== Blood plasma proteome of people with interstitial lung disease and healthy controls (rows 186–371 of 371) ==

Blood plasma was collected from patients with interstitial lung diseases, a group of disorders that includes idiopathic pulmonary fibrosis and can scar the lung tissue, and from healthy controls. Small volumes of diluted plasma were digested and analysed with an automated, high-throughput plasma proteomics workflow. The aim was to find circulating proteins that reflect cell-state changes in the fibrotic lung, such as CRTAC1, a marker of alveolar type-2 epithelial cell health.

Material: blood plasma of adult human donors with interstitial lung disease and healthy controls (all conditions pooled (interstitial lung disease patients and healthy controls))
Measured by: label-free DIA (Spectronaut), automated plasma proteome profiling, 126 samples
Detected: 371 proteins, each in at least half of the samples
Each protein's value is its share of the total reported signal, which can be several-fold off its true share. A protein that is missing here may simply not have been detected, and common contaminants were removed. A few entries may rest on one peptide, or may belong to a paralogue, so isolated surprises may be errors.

186. Hemoglobin subunit delta (HBD); 230 ppm
187. A30 protein (A30); 230 ppm
188. Selenoprotein P (SELENOP); 230 ppm
189. Attractin (ATRN); 220 ppm
190. Uncharacterized protein DKFZp686I04196 (DKFZp686I04196); 220 ppm
191. Myosin-reactive immunoglobulin light chain variable region (Q9UL70); 220 ppm
192. IBM-A3 heavy chain variable region (A0A0X9UWM4); 220 ppm
193. Anti-staphylococcal enterotoxin D heavy chain variable region (A0A1L2BU33); 210 ppm
194. Immunoglobulin J chain (JCHAIN); 210 ppm
195. Lipopolysaccharide-binding protein (LBP); 210 ppm
196. Immunoglobulin lambda variable 2-14 (IGLV2-14); 210 ppm
197. Coagulation factor X (F10); 210 ppm
198. Probable non-functional immunoglobulin heavy variable 3-38 (IGHV3-38); 200 ppm
199. NANUC-2 heavy chain (A2NKM7); 200 ppm
200. Complement C1r subcomponent (C1R); 200 ppm
201. Zinc-alpha-2-glycoprotein (AZGP1); 190 ppm
202. GCT-A6 heavy chain variable region (A0A109PVK5); 190 ppm
203. Complement component C7 (C7); 190 ppm
204. Immunoglobulin kappa variable 1D-16 (IGKV1D-16); 190 ppm
205. Immunoglobulin lambda variable 1-36 (IGLV1-36); 190 ppm
206. Immunogobulin kappa, VJ region (A2NH53); 180 ppm
207. Single chain Fv (Q9HCC1); 180 ppm
208. N-acetylmuramoyl-L-alanine amidase (PGLYRP2); 180 ppm
209. Immunoglobulin lambda variable 3-1 (IGLV3-1); 180 ppm
210. Immunoglobulin kappa variable 6-21 (IGKV6-21); 180 ppm
211. Anti-RhD monoclonal T125 kappa light chain (Q5EFE6); 180 ppm
212. Apolipoprotein L1 (APOL1); 180 ppm
213. Immunoglobulin kappa variable 6D-21 (IGKV6D-21); 180 ppm
214. Complement component C8 beta chain (C8B); 180 ppm
215. Immunoglobulin lambda variable 6-57 (IGLV6-57); 170 ppm
216. Ig-like domain-containing protein (A0A5E4); 170 ppm
217. GCT-A4 light chain variable region (A0A0X9T7V9); 170 ppm
218. cDNA, FLJ92374, highly similar to Homo sapiens C-type lectin domain family 3, member B (CLEC3B), mRNA (B2R582); 170 ppm
219. Tetranectin (CLEC3B); 160 ppm
220. Precursor (AA -19 to 108) (A2NV54); 160 ppm
221. Immunoglobulin heavy variable 3-49 (IGHV3-49); 160 ppm
222. Immunoglobulin kappa variable 1D-13 (IGKV1D-13/IGKV1-13); 160 ppm
223. Basement membrane-specific heparan sulfate proteoglycan core protein (HSPG2); 160 ppm
224. Platelet basic protein (PPBP); 160 ppm
225. Insulin-like growth factor-binding protein 3 (IGFBP3); 160 ppm
226. Phosphatidylinositol-glycan-specific phospholipase D (GPLD1); 160 ppm
227. Immunoglobulin heavy variable 1-46 (IGHV1-46); 150 ppm
228. Phosphatidylcholine-sterol acyltransferase (LCAT); 150 ppm
229. Complement C4-A (C4A); 150 ppm
230. Glutathione peroxidase 3 (GPX3); 150 ppm
231. Corticosteroid-binding globulin (SERPINA6); 150 ppm
232. Regenerating islet-derived protein 3-alpha (REG3A); 140 ppm
233. Hepatocyte growth factor activator serine protease (HGFAC); 140 ppm
234. HRV Fab 026-VL (A2IPI5); 140 ppm
235. Glucosidase 2 subunit beta (PRKCSH); 140 ppm
236. Carboxypeptidase B2 (CPB2); 140 ppm
237. N90-VRC38.04 heavy chain variable region (A0A1W6IYI9); 130 ppm
238. Complement C2 (C2); 130 ppm
239. Extracellular matrix protein 1 (ECM1); 130 ppm
240. MS-C2 light chain variable region (A0A109PP82); 130 ppm
241. Rheumatoid factor RF-ET9 (A2J1N6); 130 ppm
242. V1-22 protein (V1-22); 120 ppm
243. Immunoglobulin kappa variable 1-16 (IGKV1-16); 120 ppm
244. Plasma serine protease inhibitor (SERPINA5); 120 ppm
245. Ig heavy chain variable region (A0A068LN03); 120 ppm
246. Cold agglutinin FS-1 L-chain (A2NB45); 120 ppm
247. Carboxypeptidase N catalytic chain (CPN1); 120 ppm
248. Coagulation factor V (F5); 120 ppm
249. Coagulation factor XIII A chain (F13A1); 110 ppm
250. Thyroxine-binding globulin (SERPINA7); 110 ppm
251. Pyruvate kinase PKM (PKM); 110 ppm
252. Actin, cytoplasmic 1 (ACTB/ACTG1); 110 ppm
253. Monocyte differentiation antigen CD14 (CD14); 110 ppm
254. Immunoglobulin heavy variable 1-18 (IGHV1-18); 110 ppm
255. N90-VRC38.09 heavy chain variable region (A0A1W6IYJ1); 110 ppm
256. SAA1; 110 ppm
257. Pulmonary surfactant-associated protein B (SFTPB); 110 ppm
258. Complement C1r subcomponent-like protein (C1RL); 110 ppm
259. Serotransferrin (B4E1B2); 100 ppm
260. Thrombospondin-1 (THBS1); 100 ppm
261. Immunoglobulin heavy variable 4-4 (IGHV4-4); 100 ppm
262. Ig heavy chain variable region (A0A068LKQ2); 97 ppm
263. Mannose-binding protein C (MBL2); 96 ppm
264. cDNA, FLJ94213, highly similar to Homo sapiens pregnancy-zone protein (PZP), mRNA (B2R950); 96 ppm
265. Biotinidase (BTD); 93 ppm
266. Immunoglobulin heavy variable 3-72 (IGHV3-72); 91 ppm
267. Complement factor D (CFD); 91 ppm
268. Cystatin-C (CST3); 91 ppm
269. Ig-like domain-containing protein (A0A0G2JRQ6); 90 ppm
270. Platelet factor 4 (PF4); 90 ppm
271. Coagulation factor XIII B chain (F13B); 89 ppm
272. Cholinesterase (BCHE); 88 ppm
273. Lysozyme C (LYZ); 82 ppm
274. Hepatocyte growth factor-like protein (MST1); 80 ppm
275. MS-C1 light chain variable region (A0A109PW33); 78 ppm
276. Heavy chain of factor I (Q6LAM1); 78 ppm
277. cDNA FLJ14473 fis, clone MAMMA1001080, highly similar to Homo sapiens SNC73 protein (SNC73) mRNA (Q96K68); 77 ppm
278. Low affinity immunoglobulin gamma Fc region receptor III-A (FCGR3A); 74 ppm
279. Immunoglobulin kappa variable 1D-8 (IGKV1D-8); 74 ppm
280. C-reactive protein (CRP); 73 ppm
281. Mannan-binding lectin serine protease 1 (MASP1); 72 ppm
282. Immunoglobulin heavy variable 3-74 (IGHV3-74); 69 ppm
283. Proteoglycan 4 (PRG4); 69 ppm
284. Vitamin K-dependent protein Z (PROZ); 68 ppm
285. Phospholipid transfer protein (PLTP); 67 ppm
286. IgGFc-binding protein (FCGBP); 67 ppm
287. Immunoglobulin lambda variable 9-49 (IGLV9-49); 66 ppm
288. Platelet glycoprotein Ib alpha chain (GP1BA); 66 ppm
289. Coagulation factor IX (F9); 63 ppm
290. Galectin-3-binding protein (LGALS3BP); 62 ppm
291. Polymeric immunoglobulin receptor (PIGR); 61 ppm
292. Immunoglobulin heavy variable 2-26 (IGHV2-26); 61 ppm
293. Actin, aortic smooth muscle (ACTA2/ACTG2); 60 ppm
294. MS-A2 light chain variable region (A0A0X9V981); 60 ppm
295. Transforming growth factor-beta-induced protein ig-h3 (TGFBI); 59 ppm
296. Vasorin (VASN); 58 ppm
297. VH3 protein (VH3); 57 ppm
298. MS-A4 light chain variable region (A0A125U0U6); 57 ppm
299. Cadherin-5 (CDH5); 55 ppm
300. Dynamin-like GTPase OPA1, mitochondrial (OPA1); 55 ppm
301. Carbonic anhydrase 1 (CA1); 55 ppm
302. V2-14 protein (V2-14); 55 ppm
303. Sulfhydryl oxidase 1 (QSOX1); 55 ppm
304. Myosin-reactive immunoglobulin light chain variable region (Q9UL81); 54 ppm
305. Immunoglobulin kappa variable 2D-30 (IGKV2D-30/IGKV2-30); 54 ppm
306. Adiponectin (ADIPOQ); 54 ppm
307. Ficolin-2 (FCN2); 52 ppm
308. Sex hormone-binding globulin (SHBG); 52 ppm
309. Beta-Ala-His dipeptidase (CNDP1); 51 ppm
310. GCT-A7 heavy chain variable region (A0A125QYY4); 50 ppm
311. CD44 antigen (CD44); 49 ppm
312. Interleukin-1 receptor accessory protein (IL1RAP); 49 ppm
313. Protein Z-dependent protease inhibitor (SERPINA10); 48 ppm
314. Prostaglandin-H2 D-isomerase (PTGDS); 48 ppm
315. Metastasis-associated protein MTA2 (MTA2); 46 ppm
316. Fibulin-1 (B4DUV1); 45 ppm
317. Apolipoprotein C-IV (APOC4); 45 ppm
318. Apolipoprotein(a) (LPA); 42 ppm
319. cDNA FLJ56954, highly similar to Inter-alpha-trypsin inhibitor heavy chain H1 (B7Z539); 42 ppm
320. Ig-like domain-containing protein (Q7Z2U7); 41 ppm
321. Vitamin K-dependent protein C (PROC); 41 ppm
322. IgG H chain (S6BAM6); 41 ppm
323. Immunoglobulin kappa variable 2-40 (IGKV2-40/IGKV2D-40); 40 ppm
324. Xaa-Pro dipeptidase (PEPD); 37 ppm
325. Dopamine beta-hydroxylase (DBH); 35 ppm
326. von Willebrand factor (VWF); 32 ppm
327. N90-VRC38.03 light chain variable region (A0A1W6IYJ4); 32 ppm
328. Intercellular adhesion molecule 1 (ICAM1); 31 ppm
329. Lymphatic vessel endothelial hyaluronic acid receptor 1 (LYVE1); 31 ppm
330. GCT-A5 heavy chain variable region (A0A0X9T0H6); 31 ppm
331. Peroxiredoxin-6 (PRDX6); 30 ppm
332. Plastin-2 (LCP1); 30 ppm
333. Profilin-1 (PFN1); 30 ppm
334. Gamma-glutamyl hydrolase (GGH); 29 ppm
335. Complement component C7 (B2R6W1); 29 ppm
336. Coagulation factor VII (F7); 29 ppm
337. Rheumatoid factor RF-ET5 (A2J1M3); 28 ppm
338. Fibronectin (A0A384MR03); 26 ppm
339. Immunoglobulin heavy variable 1-8 (IGHV1-8); 26 ppm
340. Prenylcysteine oxidase 1 (PCYOX1); 26 ppm
341. Talin-1 (TLN1); 25 ppm
342. N90-VRC38.01 light chain variable region (A0A1W6IYJ9); 25 ppm
343. Cysteine-rich secretory protein 3 (CRISP3); 25 ppm
344. Insulin-like growth factor-binding protein 6 (IGFBP6); 24 ppm
345. Serum amyloid A-2 protein (SAA2); 22 ppm
346. Factor VII-activating protease (HABP2); 21 ppm
347. 14-3-3 protein zeta/delta (YWHAZ); 21 ppm
348. Peroxiredoxin-2 (PRDX2); 20 ppm
349. Ig-like domain-containing protein (Q7Z3Y4); 20 ppm
350. Alpha globin (V9H1D9); 19 ppm
351. N90-VRC38.10 light chain variable region (A0A1W6IYK3); 19 ppm
352. Filamin-A (FLNA); 18 ppm
353. Myosin-9 (MYH9); 17 ppm
354. Immunoglobulin heavy variable 2-70 (IGHV2-70); 14 ppm
355. Protein S100-A9 (S100A9); 14 ppm
356. Epididymis secretory sperm binding protein (A0A384NL10); 13 ppm
357. Vascular cell adhesion protein 1 (VCAM1); 12 ppm
358. Glutathione S-transferase omega-1 (GSTO1); 12 ppm
359. Coagulation factor XI (F11); 12 ppm
360. Peptidase inhibitor 16 (PI16); 11 ppm
361. Anti-H1N1 influenza HA kappa chain variable region (G3GAU4); 10 ppm
362. Transferrin receptor protein 1 (TFRC); 9.9 ppm
363. ICOS ligand (ICOSLG); 9.8 ppm
364. Uncharacterized protein DKFZp686M0562 (DKFZp686M0562); 9.3 ppm
365. Lysosome-associated membrane glycoprotein 2 (LAMP2); 9.1 ppm
366. Neural cell adhesion molecule L1-like protein (CHL1); 8 ppm
367. Vinculin (VCL); 7.6 ppm
368. GCT-A2 light chain variable region (A0A109PW41); 7.5 ppm
369. Ig-like domain-containing protein (DKFZp686K03196); 4.8 ppm
370. Aminopeptidase N (ANPEP); 3.7 ppm
371. Tubulin beta-1 chain (TUBB1); 3.3 ppm